## Uncharacterized protein KIAA0232 (KIAA0232) in Homo sapiens [Q92628]

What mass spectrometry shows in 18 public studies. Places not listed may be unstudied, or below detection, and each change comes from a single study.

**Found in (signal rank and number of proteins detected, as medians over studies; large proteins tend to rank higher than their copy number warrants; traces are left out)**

- IMR-90 cells [no. 2900 of 8800 (1 study)]
- Ramos cells [no. 2800 of 4200 (1 study)]

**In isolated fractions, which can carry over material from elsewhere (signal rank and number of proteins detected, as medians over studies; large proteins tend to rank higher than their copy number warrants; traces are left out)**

- LS1034 cells, culture medium [no. 760 of 5700 (1 study)]

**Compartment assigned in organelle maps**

- nucleus [U2OS cells]
- ribosome [U2OS cells]
- cytosol [HEK293 cells]

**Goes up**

- H9 human embryonic stem cells differentiating into induced neurons by NGN2 induction; day 2 vs day 0 of neuronal differentiation: 1.6x (n=2)
- H9 human embryonic stem cells differentiating into induced neurons by NGN2 induction; day 4 vs day 0 of neuronal differentiation: 2x (n=2)
- H9 human embryonic stem cells differentiating into induced neurons by NGN2 induction; day 6 vs day 0 of neuronal differentiation: 1.8x (n=2)
- H9 human embryonic stem cells differentiating into induced neurons by NGN2 induction; day 12 vs day 0 of neuronal differentiation: 1.6x (n=2)
- human ReNcell neural stem cells differentiated into neurons; day 3 vs day 0 of neuronal induction, 2D culture: 1.5x (n=2)
- human ReNcell neural stem cells differentiated into neurons; day 8 vs day 0 of neuronal induction, 2D culture: 1.4x (n=2)
- human ReNcell neural stem cells differentiated into neurons; day 18 vs day 0 of neuronal induction, 2D culture: 1.5x (n=2)
- human ReNcell neural stem cells differentiated into neurons; day 8 vs day 0 of neuronal induction, 3D culture: 1.4x (n=2)
- human ReNcell neural stem cells differentiated into neurons; day 18 vs day 0 of neuronal induction, 3D culture: 1.7x (n=2)
- human SW1222 colorectal cancer cells; acidic pH 6.4 vs pH 7.4, both in hypoxia: 2.5x (n=3)

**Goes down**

- human HEK293T cells; MG132 vs DMSO in cysteine-free medium: 2.1x (n=4)
- human P12-ICHIKAWA T-cell acute lymphoblastic leukemia cells; triciribine (24 h) vs DMSO (24 h): 1.4x (n=4)

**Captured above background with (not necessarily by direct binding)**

- anti-FLAG pull-downs from human 293GP cells; FLAG-RSK3 pull-down vs empty FLAG vector pull-down: quantified only in FLAG-RSK3 (n=3)
- anti-FLAG pull-downs from human BT-12 atypical teratoid rhabdoid tumor cells; 3xFLAG-AMBRA1 pull-down vs 3xFLAG alone: quantified only in BT12 AMBRA1 (n=5)
- anti-FLAG pull-downs from human BT-12 atypical teratoid rhabdoid tumor cells; 3xFLAG-AMBRA1 pull-down vs 3xFLAG alone, both with pevonedistat: 2.7x (n=5)
- anti-FLAG pull-downs from human BT-16 atypical teratoid rhabdoid tumor cells; 3xFLAG-AMBRA1 pull-down vs 3xFLAG alone: quantified only in BT16 AMBRA1 (n=5)
- anti-FLAG pull-downs from human BT-16 atypical teratoid rhabdoid tumor cells; 3xFLAG-AMBRA1 pull-down vs 3xFLAG alone, both with pevonedistat: 4.3x (n=5)
- anti-FLAG pull-downs from human CHLA-06 atypical teratoid rhabdoid tumor cells; 3xFLAG-AMBRA1 pull-down vs 3xFLAG alone, both with pevonedistat: 3x (n=5)
- anti-FLAG pull-downs from human CHLA-266 atypical teratoid rhabdoid tumor cells; 3xFLAG-AMBRA1 pull-down vs 3xFLAG alone, both with pevonedistat: 3.7x (n=5)
- streptavidin pull-downs of biotinylated proteins from human cells with doxycycline-inducible TurboID fusions; RAF1 catalytic domain-TurboID vs GFP-TurboID, both in full medium: 2.4x (n=3)
- anti-GFP pull-downs from human HEK293T cells transiently expressing GFP-fusion proteins; GFP-TRIB3 pull-down vs GFP alone: 75x (n=3)
- anti-GFP pull-downs from human HEK293T cells transiently expressing GFP-fusion proteins; GFP-TRIB3 N-terminal deletion pull-down vs GFP alone: 150x (n=3)
- anti-GFP pull-downs from human HEK293T cells transiently expressing GFP-fusion proteins; GFP-TRIB3 C-terminal deletion pull-down vs GFP alone: 100x (n=3)
- streptavidin pull-downs of biotinylated proteins from human MRC-5/hTERT lung fibroblasts expressing TurboID fusions; TYK2-TurboID vs TurboID-GFP-NES, no IFN-α2: quantified only in TYK2 0 min (n=3)
- streptavidin pull-downs of biotinylated proteins from human MRC-5/hTERT lung fibroblasts expressing TurboID fusions; TYK2-TurboID vs TurboID-GFP-NES, both with IFN-α2 for 20 min: 9.4x (n=3)
- streptavidin pull-downs of biotinylated proteins from human MRC-5/hTERT lung fibroblasts expressing TurboID fusions; TYK2-TurboID vs TurboID-GFP-NES, both with IFN-α2 for 120 min: quantified only in TYK2 120 min (n=3)

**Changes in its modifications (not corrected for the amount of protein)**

- K1174 acetylation (Q92628): human HAP1 cells; MS-275 (3 µM, 24 h) vs untreated: 1.3x lower (n=3)
- K1174 acetylation (Q92628): human HAP1 cells; HDAC3 knockout with catalytically inactive HDAC3 vs wild type: 1.6x higher (n=3)
- K787 acetylation (Q92628): human HAP1 cells; HDAC3 knockout with catalytically inactive HDAC3 vs wild type: 1.4x higher (n=3)
- S1080 phosphorylation (Q92628): human DLD-1 cells; 10% serum (10 min) vs untreated: 8.3x lower (n=4)
- S1191 phosphorylation (Q92628): human BT-474 cells; 10% serum (10 min) vs untreated: 12x lower (n=4)
- S1294 phosphorylation (Q92628): human DLD-1 cells; 10% serum (10 min) vs untreated: 2.8x lower (n=4)
- S156 phosphorylation (Q92628): human BT-474 cells; 10% serum (10 min) vs untreated: 6.8x lower (n=4)
- S164 phosphorylation (Q92628): human DLD-1 cells; 10% serum (10 min) vs untreated: 21x lower (n=4)